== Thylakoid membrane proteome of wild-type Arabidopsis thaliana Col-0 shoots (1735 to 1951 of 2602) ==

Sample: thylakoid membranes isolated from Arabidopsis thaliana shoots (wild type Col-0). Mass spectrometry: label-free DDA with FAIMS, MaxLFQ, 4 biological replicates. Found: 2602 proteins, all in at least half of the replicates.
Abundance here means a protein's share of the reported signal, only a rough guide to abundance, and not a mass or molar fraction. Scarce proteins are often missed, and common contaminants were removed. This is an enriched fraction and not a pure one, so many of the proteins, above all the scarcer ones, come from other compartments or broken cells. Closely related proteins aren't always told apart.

- ECH, Golgi apparatus membrane protein-like protein ECHIDNA: 5.6 ppm, found in 3 of 4
- PREP1, Presequence protease 1, chloroplastic/mitochondrial: 5.6 ppm
- FIS1A, Mitochondrial fission 1 protein A: 5.6 ppm
- TOM20-2, Mitochondrial import receptor subunit TOM20-2: 5.6 ppm
- TIM9, Mitochondrial import inner membrane translocase subunit TIM9: 5.6 ppm, found in 2 of 4
- PDS5A, Sister chromatid cohesion protein PDS5 homolog A: 5.6 ppm
- At3g12050, Aha1 domain-containing protein: 5.6 ppm
- ALAAT1, Alanine aminotransferase 1, mitochondrial: 5.5 ppm
- SNX1, Sorting nexin 1: 5.5 ppm
- AT3G11070.1, Outer membrane OMP85 family protein: 5.5 ppm
- TIM44-2, Mitochondrial import inner membrane translocase subunit TIM44-2: 5.5 ppm
- IGPS, Indole-3-glycerol phosphate synthase, chloroplastic: 5.5 ppm
- AAE5, Probable acyl-activating enzyme 5, peroxisomal: 5.5 ppm
- smB, small nuclear ribonucleoprotein associated protein B: 5.5 ppm
- ACBP6, Acyl-CoA-binding domain-containing protein 6: 5.5 ppm
- At5g61240, Leucine-rich repeat (LRR) family protein: 5.5 ppm
- XPO1, Protein EXPORTIN 1A: 5.5 ppm
- FTRA2, Ferredoxin-thioredoxin reductase subunit A2, chloroplastic: 5.5 ppm
- SAC7, Phosphoinositide phosphatase SAC7: 5.5 ppm
- TOR, Serine/threonine-protein kinase TOR: 5.5 ppm
- NTMC2TYPE5.2, Calcium-dependent lipid-binding (CaLB domain) family protein: 5.5 ppm
- At5g42570, B-cell receptor-associated 31-like: 5.4 ppm
- PSBY, Photosystem II reaction center proteins PsbY, chloroplastic: 5.4 ppm, found in 3 of 4
- At1g30680, Twinkle homolog protein, chloroplastic/mitochondrial: 5.4 ppm, found in 2 of 4
- GSTU20, Glutathione S-transferase U20: 5.4 ppm
- At2g03140, alpha/beta-Hydrolases superfamily protein: 5.4 ppm
- BIG, Auxin transport protein BIG: 5.4 ppm
- PDIL5-2, Protein disulfide-isomerase 5-2: 5.4 ppm
- CRR7, Protein CHLORORESPIRATORY REDUCTION 7, chloroplastic: 5.4 ppm, found in 2 of 4
- KAB1, Probable voltage-gated potassium channel subunit beta: 5.4 ppm
- CPK3, Calcium-dependent protein kinase 3: 5.4 ppm
- GAPCP1, Glyceraldehyde-3-phosphate dehydrogenase GAPCP1, chloroplastic: 5.4 ppm
- At4g24330, Protein of unknown function (DUF1682): 5.4 ppm
- LTA3, Dihydrolipoyllysine-residue acetyltransferase component 1 of pyruvate dehydrogenase complex, mitochondrial: 5.4 ppm
- HLB1, Protein HLB1: 5.4 ppm
- PHOT2, Phototropin-2: 5.4 ppm
- ATJ2, Chaperone protein dnaJ 2: 5.3 ppm
- RUS5, Protein root UVB sensitive 5: 5.3 ppm, found in 3 of 4
- At2g03510, SPFH/Band 7/PHB domain-containing membrane-associated protein family: 5.3 ppm
- UBP1B, Oligouridylate-binding protein 1B: 5.3 ppm
- EIF2, eukaryotic translation initiation factor 2 gamma subunit: 5.3 ppm
- RPS7C, Small ribosomal subunit protein eS7x: 5.3 ppm, found in 2 of 4
- RH7, DEAD-box ATP-dependent RNA helicase 7: 5.3 ppm
- DRP1E, Phragmoplastin DRP1E: 5.3 ppm
- At1g31730, AP-4 complex subunit epsilon: 5.3 ppm
- IPUT1, Inositol phosphorylceramide glucuronosyltransferase 1: 5.3 ppm, found in 3 of 4
- At1g57770, FAD/NAD(P)-binding oxidoreductase family protein: 5.3 ppm, found in 3 of 4
- SEC13B, Protein transport protein SEC13 homolog B: 5.3 ppm
- GSNAP, Gamma-soluble NSF attachment protein: 5.3 ppm
- OTC, Ornithine transcarbamylase, chloroplastic: 5.2 ppm, found in 3 of 4
- ANTR6, Probable anion transporter 6, chloroplastic: 5.2 ppm
- At3g09310, UPF0161 protein At3g09310: 5.2 ppm, found in 3 of 4
- DXPS3, 1-deoxy-D-xylulose 5-phosphate synthase 3: 5.2 ppm
- At3g44380, Late embryogenesis abundant (LEA) hydroxyproline-rich glycoprotein family: 5.2 ppm
- SUFE1, SufE-like protein 1, chloroplastic/mitochondrial: 5.2 ppm
- TIM22-3, Mitochondrial import inner membrane translocase subunit TIM22-3: 5.2 ppm
- VHA-a2, V-type proton ATPase subunit a2: 5.2 ppm
- PHB1, Prohibitin-1, mitochondrial: 5.2 ppm
- LRX4, Leucine-rich repeat extensin-like protein 4: 5.2 ppm, found in 3 of 4
- NTRC, NADPH-dependent thioredoxin reductase 3: 5.1 ppm
- HSP70-4, Heat shock 70 kDa protein 4: 5.1 ppm
- EMB86, Alanine--tRNA ligase, chloroplastic/mitochondrial: 5.1 ppm
- NUP155, Nuclear pore complex protein NUP155: 5.1 ppm
- At3g58660, Ribosomal protein L1p/L10e family: 5.1 ppm, found in 3 of 4
- NIR1, Ferredoxin--nitrite reductase, chloroplastic: 5.1 ppm
- SOT16, Cytosolic sulfotransferase 16: 5.1 ppm
- At3g62120, Proline--tRNA ligase, cytoplasmic: 5.1 ppm
- DBP, Remorin: 5.1 ppm
- PRP8A, Pre-mRNA-processing-splicing factor 8A: 5.1 ppm
- At4g39150, DNAJ heat shock N-terminal domain-containing protein: 5.1 ppm
- ASP3, Aspartate aminotransferase 3, chloroplastic: 5 ppm
- At4g22670, FAM10 family protein At4g22670: 5 ppm
- SPT16, FACT complex subunit SPT16: 5 ppm
- DF1, Trihelix transcription factor DF1: 5 ppm
- BIG3, Brefeldin A-inhibited guanine nucleotide-exchange protein 3: 5 ppm
- TGD1, Protein TRIGALACTOSYLDIACYLGLYCEROL 1, chloroplastic: 5 ppm
- THFS, Formate--tetrahydrofolate ligase: 5 ppm
- EMB3004, Bifunctional 3-dehydroquinate dehydratase/shikimate dehydrogenase, chloroplastic: 4.9 ppm
- PATL3, Patellin-3: 4.9 ppm
- TIM10, Mitochondrial import inner membrane translocase subunit TIM10: 4.9 ppm, found in 3 of 4
- At5g66090, unknown protein: 4.9 ppm
- HMA1, Probable cadmium/zinc-transporting ATPase HMA1, chloroplastic: 4.9 ppm
- ND1, NADH-ubiquinone oxidoreductase chain 1: 4.9 ppm
- PIP2-6, Probable aquaporin PIP2-6: 4.9 ppm, found in 3 of 4
- PHOS34, Universal stress protein PHOS34: 4.9 ppm
- At3g01660, S-adenosyl-L-methionine-dependent methyltransferases superfamily protein: 4.9 ppm
- AT1G56180.1, unknown protein: 4.9 ppm
- GRXS17, Monothiol glutaredoxin-S17: 4.9 ppm
- AT3G59820.1, LETM1-like protein: 4.9 ppm
- DRP3A, Dynamin-related protein 3A: 4.9 ppm
- ISPF, 2-C-methyl-D-erythritol 2,4-cyclodiphosphate synthase, chloroplastic: 4.9 ppm, found in 3 of 4
- AP1M2, AP-1 complex subunit mu-2: 4.9 ppm
- pde194, formyltransferase, putative: 4.9 ppm
- At4g35850, Pentatricopeptide repeat-containing protein At4g35850, mitochondrial: 4.9 ppm
- VIK, Serine/threonine-protein kinase VIK: 4.9 ppm
- BT1, Adenine nucleotide transporter BT1, chloroplastic/mitochondrial: 4.8 ppm
- KLCR1, Protein KINESIN LIGHT CHAIN-RELATED 1: 4.8 ppm
- At1g67680, SRP72 RNA-binding domain: 4.8 ppm
- FTSH4, ATP-dependent zinc metalloprotease FTSH 4, mitochondrial: 4.8 ppm
- At1g60070, AP-1 complex subunit gamma-2: 4.8 ppm
- ERDJ2A, DnaJ protein ERDJ2A: 4.8 ppm
- RER5, Protein RETICULATA-RELATED 5, chloroplastic: 4.8 ppm
- At3g23600, alpha/beta-Hydrolases superfamily protein: 4.8 ppm, found in 3 of 4
- PECT1, Ethanolamine-phosphate cytidylyltransferase: 4.8 ppm, found in 3 of 4
- HISN1B, ATP phosphoribosyltransferase 2, chloroplastic: 4.8 ppm
- ADG2, Glucose-1-phosphate adenylyltransferase large subunit 1, chloroplastic: 4.8 ppm
- ISPG, 4-hydroxy-3-methylbut-2-en-1-yl diphosphate synthase (ferredoxin), chloroplastic: 4.8 ppm
- TOM9-2, Mitochondrial import receptor subunit TOM9-2: 4.8 ppm
- At5g23250, Succinate--CoA ligase [ADP-forming] subunit alpha-2, mitochondrial: 4.8 ppm
- HISN4, Imidazole glycerol phosphate synthase hisHF, chloroplastic: 4.8 ppm
- At1g76810, eukaryotic translation initiation factor 2 (eIF-2) family protein: 4.8 ppm
- DHQS, 3-dehydroquinate synthase, chloroplastic: 4.8 ppm
- At5g13030, unknown protein: 4.8 ppm
- At3g01800, Ribosome recycling factor: 4.8 ppm
- CESA3, Cellulose synthase A catalytic subunit 3 [UDP-forming]: 4.8 ppm
- At1g29350, Kinase-related protein of unknown function (DUF1296): 4.7 ppm
- ACA11, Putative calcium-transporting ATPase 11, plasma membrane-type: 4.7 ppm
- RANBP1A, Ran-binding protein 1 homolog a: 4.7 ppm
- At1g52870, Peroxisomal membrane 22 kDa (Mpv17/PMP22) family protein: 4.7 ppm, found in 3 of 4
- IQD2, Protein IQ-DOMAIN 2: 4.7 ppm
- MIND1, Septum site-determining protein minD homolog, chloroplastic: 4.7 ppm
- At1g53800, unknown protein: 4.7 ppm
- ATS1, Glycerol-3-phosphate acyltransferase, chloroplastic: 4.7 ppm
- AT4G38350.1, Patched family protein: 4.7 ppm, found in 3 of 4
- PDV2, Plastid division protein PDV2: 4.7 ppm, found in 3 of 4
- CYP83B1, Cytochrome P450 83B1: 4.7 ppm
- STT3B, Dolichyl-diphosphooligosaccharide--protein glycosyltransferase subunit STT3B: 4.7 ppm
- At5g11240, transducin family protein / WD-40 repeat family protein: 4.7 ppm
- PTP1, Protein-tyrosine-phosphatase PTP1: 4.7 ppm
- At1g56190, Phosphoglycerate kinase 2, chloroplastic: 4.7 ppm, found in 3 of 4
- CBR2, NADH-cytochrome b5 reductase-like protein: 4.7 ppm
- SEC10a, Exocyst complex component SEC10a: 4.7 ppm
- P67, Pentatricopeptide repeat-containing protein At4g16390, chloroplastic: 4.7 ppm
- AT4G10060.1, Beta-glucosidase, GBA2 type family protein: 4.7 ppm
- AT1G15140.1, FAD/NAD(P)-binding oxidoreductase: 4.7 ppm
- At1g63610, unknown protein: 4.6 ppm
- At5g60460, Preprotein translocase Sec, Sec61-beta subunit protein: 4.6 ppm
- SEOB, Protein SIEVE ELEMENT OCCLUSION B: 4.6 ppm
- DJ1B, Protein DJ-1 homolog B: 4.6 ppm, found in 3 of 4
- HIT4, Protein HEAT INTOLERANT 4: 4.6 ppm
- TOM2A, Tobamovirus multiplication protein 2A: 4.6 ppm
- At3g16530, Lectin-like protein At3g16530: 4.6 ppm
- GTL1, Trihelix transcription factor GTL1: 4.6 ppm
- SUN1, SUN domain-containing protein 1: 4.6 ppm
- At4g12590, Protein of unknown function DUF106, transmembrane: 4.6 ppm, found in 3 of 4
- AOX1A, Ubiquinol oxidase 1a, mitochondrial: 4.6 ppm
- At1g67350, unknown protein: 4.6 ppm
- At2g34310, unknown protein: 4.5 ppm
- QUA2, Probable pectin methyltransferase QUA2: 4.5 ppm
- At2g43235, unknown protein: 4.5 ppm
- CCT6A, T-complex protein 1 subunit zeta 1: 4.5 ppm
- At1g29530, unknown protein: 4.5 ppm
- CLPR1, ATP-dependent Clp protease proteolytic subunit-related protein 1, chloroplastic: 4.5 ppm
- At3g46630, Protein of unknown function (DUF3223): 4.5 ppm
- At1g52780, Protein of unknown function (DUF2921): 4.5 ppm
- MSL1, Mechanosensitive ion channel protein 1, mitochondrial: 4.5 ppm, found in 2 of 4
- AP2M, AP-2 complex subunit mu: 4.5 ppm
- At2g19940, Probable N-acetyl-gamma-glutamyl-phosphate reductase, chloroplastic: 4.5 ppm, found in 3 of 4
- LLP, Lectin-like protein: 4.5 ppm, found in 3 of 4
- XI-K, Myosin-17: 4.5 ppm
- GAUT8, Galacturonosyltransferase 8: 4.5 ppm
- TSN2, Ribonuclease TUDOR 2: 4.5 ppm
- ABCC14, ABC transporter C family member 14: 4.5 ppm
- MSRB2, Peptide methionine sulfoxide reductase B2, chloroplastic: 4.5 ppm
- At5g14430, Probable methyltransferase PMT9: 4.5 ppm
- AMPD, AMP deaminase: 4.5 ppm
- At4g32285, Probable clathrin assembly protein At4g32285: 4.5 ppm
- SRK2D, Serine/threonine-protein kinase SRK2D: 4.5 ppm
- DCD, Bifunctional D-cysteine desulfhydrase/1-aminocyclopropane-1-carboxylate deaminase, mitochondrial: 4.5 ppm
- MCCA, Methylcrotonoyl-CoA carboxylase subunit alpha, mitochondrial: 4.5 ppm, found in 3 of 4
- ILA, Protein ILITYHIA: 4.5 ppm
- At5g39590, TLD-domain containing nucleolar protein: 4.5 ppm
- MLP423, MLP-like protein 423: 4.5 ppm
- ANN1, Annexin D1: 4.4 ppm, found in 3 of 4
- SEC24B, Protein transport protein SEC24 B: 4.4 ppm
- CUT1, 3-ketoacyl-CoA synthase 6: 4.4 ppm
- At5g57120, FUNCTIONS IN: molecular_function unknown: 4.4 ppm
- At2g18330, AAA-type ATPase family protein: 4.4 ppm
- NYC1, Probable chlorophyll(ide) b reductase NYC1, chloroplastic: 4.4 ppm
- GLU2, Ferredoxin-dependent glutamate synthase 2, chloroplastic: 4.4 ppm
- RH37, DEAD-box ATP-dependent RNA helicase 37: 4.3 ppm
- RPN5A, 26S proteasome non-ATPase regulatory subunit 12 homolog A: 4.3 ppm
- UPL3, E3 ubiquitin-protein ligase UPL3: 4.3 ppm
- At2g46915, Protein of unknown function (DUF3754): 4.3 ppm
- EBP1, ERBB-3 BINDING PROTEIN 1: 4.3 ppm
- At5g01010, Uncharacterized protein At5g01010: 4.3 ppm
- DRP2A, Dynamin-2A: 4.3 ppm
- RPL13D, Large ribosomal subunit protein eL13x: 4.3 ppm, found in 2 of 4
- PAT24, Protein S-acyltransferase 24: 4.3 ppm
- At1g43190, Polypyrimidine tract-binding protein homolog 3: 4.3 ppm
- At3g52170, DNA binding: 4.3 ppm
- CATHB2, Cathepsin B-like protease 2: 4.2 ppm
- At2g30170, Probable protein phosphatase 2C 26: 4.2 ppm
- GLL23, Inactive GDSL esterase/lipase-like protein 23: 4.2 ppm
- GRXC2, Glutaredoxin-C2: 4.2 ppm
- At1g36730, Probable eukaryotic translation initiation factor 5-1: 4.2 ppm
- At4g26870, Aspartate--tRNA ligase 1, cytoplasmic: 4.2 ppm
- ABCF1, ABC transporter F family member 1: 4.2 ppm
- At2g28790, Pathogenesis-related thaumatin superfamily protein: 4.2 ppm
- TRX2, Thioredoxin H2: 4.2 ppm, found in 2 of 4
- GSTF6, Glutathione S-transferase F6: 4.2 ppm
- FLDH, NAD(P)-binding Rossmann-fold superfamily protein: 4.2 ppm
- RGGA, RGG repeats nuclear RNA binding protein A: 4.2 ppm
- NUP205, Nuclear pore complex protein NUP205: 4.2 ppm
- At3g25680, FUNCTIONS IN: molecular_function unknown: 4.2 ppm
- NRPB5A, DNA-directed RNA polymerases II and IV subunit 5A: 4.2 ppm
- LACS7, Long chain acyl-CoA synthetase 7, peroxisomal: 4.2 ppm, found in 3 of 4
- METK3, S-adenosylmethionine synthase 3: 4.2 ppm
- NFYC1, Nuclear transcription factor Y subunit C-1: 4.2 ppm
- SHM4, Serine hydroxymethyltransferase 4: 4.2 ppm
- RPN7, 26S proteasome non-ATPase regulatory subunit 6 homolog: 4.1 ppm
- RHM1, Trifunctional UDP-glucose 4,6-dehydratase/UDP-4-keto-6-deoxy-D-glucose 3,5-epimerase/UDP-4-keto-L-rhamnose-reductase RHM1: 4.1 ppm, found in 3 of 4
- PRP39-1, Pre-mRNA-processing factor 39-1: 4.1 ppm, found in 3 of 4
- At4g38220, Peptidase M20/M25/M40 family protein: 4.1 ppm, found in 3 of 4
- CBBY, CBBY-like protein: 4.1 ppm
- QQT2, GPN-loop GTPase QQT2: 4.1 ppm, found in 3 of 4
- At1g23180, ARM repeat superfamily protein: 4.1 ppm